# glutamine--fructose-6-phosphate transaminase (isomerizing) (Gfat2), Drosophila melanogaster [Q9VAW3]

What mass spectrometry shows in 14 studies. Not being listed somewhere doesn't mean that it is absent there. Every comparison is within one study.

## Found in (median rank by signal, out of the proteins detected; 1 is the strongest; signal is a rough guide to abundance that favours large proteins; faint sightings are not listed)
S2R+ cells	#250 of 4200 (1 study)
S2 cells (Drosophila melanogaster with Cricket paralysis virus)	#170 of 1400 (1 study)
S2 cells	#200 of 1400 (1 study)
midgut	#490 of 1900 (2 studies, 290 to 690)
head	#1400 of 5300 (3 studies, 1100 to 1900)
prepupa	#1700 of 6900 (1 study)
larva	#1600 of 5100 (2 studies, 1500 to 1700)
whole body	#1700 of 4900 (2 studies, 1100 to 2300)
male accessory gland	#980 of 1600 (1 study)
testis	#2500 of 5700 (1 study)

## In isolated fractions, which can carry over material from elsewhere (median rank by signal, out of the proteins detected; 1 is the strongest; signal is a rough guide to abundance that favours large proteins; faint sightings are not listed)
L2-4 cells, cytoplasm	#380 of 3300 (1 study)
L2-4 cells, membranes	#740 of 3900 (1 study)
L2-4 cells, soluble nuclear extract	#930 of 3800 (1 study)
L2-4 cells, chromatin	#990 of 3400 (1 study)

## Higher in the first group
POLγ exonuclease-deficient mtDNA mutator vs tamas wild-type control [fat body of third instar Drosophila melanogaster larvae]: 2.3× (n=4)

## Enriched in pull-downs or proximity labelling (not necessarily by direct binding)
Golgi Mgat2-TurboID vs cytosolic V5-TurboID labeling [NeutrAvidin pull-downs of biotinylated proteins from fat body of Drosophila melanogaster larvae 6 h after wing imaginal disc ablation]: 2.6× (n=3)
Golgi Mgat2-TurboID vs lacZ without TurboID [NeutrAvidin pull-downs of biotinylated proteins from fat body of Drosophila melanogaster larvae 6 h after wing imaginal disc ablation]: 2.1× (n=3)
Golgi Mgat2-TurboID vs cytosolic V5-TurboID labeling [NeutrAvidin pull-downs of biotinylated proteins from fat body of Drosophila melanogaster larvae 0 h after wing imaginal disc ablation]: 2.5× (n=3)